**Nbas NBAS subunit of NRZ tethering complex in Rattus norvegicus**

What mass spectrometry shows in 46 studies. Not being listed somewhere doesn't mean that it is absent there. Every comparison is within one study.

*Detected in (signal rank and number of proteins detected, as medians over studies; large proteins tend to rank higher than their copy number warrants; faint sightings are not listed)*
* R28 cells; no. 530 of 4200 (1 study)
* frontal cortex; no. 930 of 6700 (1 study)
* prostate; no. 770 of 3900 (1 study)
* cultured neuronal cells; no. 1000 of 6300 (1 study)
* neurointermediate lobe of pituitary; no. 1400 of 7000 (1 study)
* cardiac fibroblasts; no. 960 of 2800 (1 study)
* submandibular gland; no. 1400 of 4700 (1 study)
* cardiomyocyte-neuron co-culture; no. 1100 of 2500 (1 study)
* cardiomyocytes; no. 1500 of 4200 (2 studies, 1300 to 1700)
* hippocampus; no. 2100 of 6800 (4 studies, 1900 to 2800)
* left atrium; no. 1900 of 5600 (1 study)
* spinal cord; no. 2100 of 6700 (2 studies, 1500 to 2600)
* spermatocytes; no. 1700 of 4300 (1 study)
* right atrium; no. 2000 of 5700 (1 study)
* spermatids; no. 1700 of 4200 (1 study)
* RCS cells; no. 1500 of 3400 (1 study)
* heart left ventricle; no. 1600 of 3400 (1 study)
* INS-1E cells; no. 2800 of 10000 (1 study)
* bone marrow mesenchymal stromal cells; no. 2500 of 7300 (1 study)
* Sertoli cells; no. 2000 of 4400 (1 study)
* nucleus accumbens; no. 2400 of 5900 (2 studies, 1500 to 3300)
* oligodendrocyte precursor cells; no. 1800 of 3400 (1 study)
* left ventricle; no. 2300 of 5400 (1 study)
* liver; no. 2100 of 3900 (6 studies, 690 to 2700)
* right ventricle; no. 2500 of 5300 (1 study)
* testis; no. 2600 of 5600 (1 study)
* cortical neurons; no. 2600 of 4700 (1 study)
* lung; no. 3300 of 7600 (2 studies, 2700 to 3900)
* heart; no. 2900 of 5500 (4 studies, 1500 to 3500)
* primitive heart tube; no. 3400 of 7100 (1 study)
* astrocytes; no. 2500 of 3700 (1 study)
* brain; no. 3300 of 6100 (2 studies, 2500 to 4000)
* heart primordium; no. 3700 of 7200 (1 study)
* cerebellar white matter; no. 3200 of 4900 (1 study)
* kidney; no. 3900 of 7300 (3 studies, 3400 to 3900)
* cerebellum molecular layer; no. 3300 of 5100 (1 study)
* kidney tubules; no. 3500 of 5900 (1 study)
* medial prefrontal cortex; no. 3100 of 4500 (1 study)
* glomerulus; no. 3800 of 6200 (1 study)
* NR8383 cells; no. 3800 of 6000 (1 study)

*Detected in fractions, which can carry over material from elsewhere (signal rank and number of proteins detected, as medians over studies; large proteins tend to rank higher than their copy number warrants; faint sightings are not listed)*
* L6 myoblasts, membranes; no. 210 of 6200 (1 study)
* frontal cortex, synaptosomes; no. 720 of 6700 (1 study)
* INS-1E cells, membranes; no. 1300 of 9300 (1 study)
* brain, synaptic vesicles; no. 830 of 3200 (1 study)
* liver, microsomes; no. 1200 of 5400 (1 study)

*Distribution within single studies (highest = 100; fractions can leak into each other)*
* fractions of INS-1E cells: membranes 100, whole 35, nucleus 15

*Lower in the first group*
* angiotumoroids of primary rat breast tumor cells co-cultured with adipose-derived microvascular fragments in low-attachment culture vs spheroids of primary rat breast tumor cells grown in low-attachment culture | angiotumoroid (tumor cells plus microvascular fragments) vs tumor cell spheroid | 1.5x (n=4)

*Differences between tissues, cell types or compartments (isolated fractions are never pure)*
* Rattus norvegicus INS-1E cells | membrane fraction vs total lysate | 2.3x higher (n=3)
* Rattus norvegicus INS-1E cells | nucleus vs total lysate | 2.4x lower (n=3)
* Rattus norvegicus | testis vs kidney | 1.7x higher (n=4)